# Adult zebrafish atria with a 9-residue titin A-band deletion (ttnaΔ9/Δ9) compared with wild type

Titin is a giant sarcomeric protein that acts as a molecular spring in heart muscle cells. Zebrafish homozygous for a deletion of 9 conserved amino acids in the A-band region of ttna recover normal ventricular function after early embryonic defects, but develop atrial fibrillation and atrial cardiomyopathy as adults. Pooled atria from adult mutant and wild-type fish were compared by isobaric-tag mass spectrometry.

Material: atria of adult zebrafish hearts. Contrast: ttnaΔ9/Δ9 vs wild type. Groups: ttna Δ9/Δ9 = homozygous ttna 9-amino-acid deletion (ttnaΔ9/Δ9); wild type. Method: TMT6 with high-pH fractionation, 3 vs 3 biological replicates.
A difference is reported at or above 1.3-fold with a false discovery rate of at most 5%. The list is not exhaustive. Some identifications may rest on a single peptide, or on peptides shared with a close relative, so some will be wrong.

Of 828 proteins tested, 8 were higher and 2 lower in “ttna Δ9/Δ9” than in “wild type”.

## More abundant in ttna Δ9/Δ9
gene_name	accession	name	factor	same_direction_in
fj16a03	A0A0G2KUB6	Uncharacterized protein LOC335475 precursor	2.5-fold	3/3
txn	A0A2R8Q929		2.5-fold	3/3
apoc1	E9QDI1	Apolipoprotein C-I	2.2-fold	3/3
dpysl2b	A0A2R8QFM8		1.8-fold	3/3
csrp3	F1QJC0	Cysteine and glycine-rich protein 1	1.7-fold	3/3
s100u	A5WW31	S100 calcium-binding protein U	1.6-fold	3/3
auh	F1RDX1	AU RNA-binding protein/enoyl-CoA hydratase	1.5-fold	3/3
cp	Q6P3G1		1.3-fold	3/3

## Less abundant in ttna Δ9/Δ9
gene	protein_id	description	factor	same_direction_in
cox4i1	Q6TNV0	Cytochrome c oxidase subunit 4	1.7-fold	3/3
gstp1	Q9DDU5		1.5-fold	3/3

A handful of proteins pass the strict test. Among them is csrp3, the muscle LIM protein, a sarcomere-associated mechanosensor that is often raised in stressed or cardiomyopathic hearts. Apolipoprotein C-I and ceruloplasmin are plasma proteins, so their rise may partly reflect the amount of blood kept in the atria.